Mmp11, Stromelysin-3 in Rattus norvegicus [Q499S5]

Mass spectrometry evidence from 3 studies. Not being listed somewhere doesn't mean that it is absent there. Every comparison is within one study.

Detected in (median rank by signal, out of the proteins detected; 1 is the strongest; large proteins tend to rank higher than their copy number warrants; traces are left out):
  bone marrow mesenchymal stromal cells: no. 1200 of 7300 (1 study)

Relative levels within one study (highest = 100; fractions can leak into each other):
  angiotumoroids 100, microvascular fragment spheroids 63

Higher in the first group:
  angiotumoroids of primary rat breast tumor cells co-cultured with adipose-derived microvascular fragments in low-attachment culture vs spheroids of primary rat breast tumor cells grown in low-attachment culture | angiotumoroid (tumor cells plus microvascular fragments) vs tumor cell spheroid | quantified only in Angiotumoroid (n=4)
  membrane-enriched fraction of rat L6 myoblast cell line differentiated into myotubes | 1 day of differentiation vs undifferentiated myoblasts | 1.3-fold (n=3)
  membrane-enriched fraction of rat L6 myoblast cell line differentiated into myotubes | 3 days of differentiation vs undifferentiated myoblasts | 1.6-fold (n=3)
  membrane-enriched fraction of rat L6 myoblast cell line differentiated into myotubes | 7-day myotubes vs undifferentiated myoblasts | 2.2-fold (n=3)